# Homo sapiens Aminopeptidase (B2R769)

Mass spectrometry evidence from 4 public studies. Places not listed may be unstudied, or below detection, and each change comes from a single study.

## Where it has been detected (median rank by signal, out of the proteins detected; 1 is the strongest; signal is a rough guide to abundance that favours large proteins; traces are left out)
- T2 cells | #1900 of 4700 (1 study)
- gingival fibroblasts (Homo sapiens with Human alphaherpesvirus 1) | #2400 of 5200 (1 study)
- coronary artery smooth muscle cells | #2500 of 3800 (1 study)
- AML cells | #3400 of 5700 (1 study)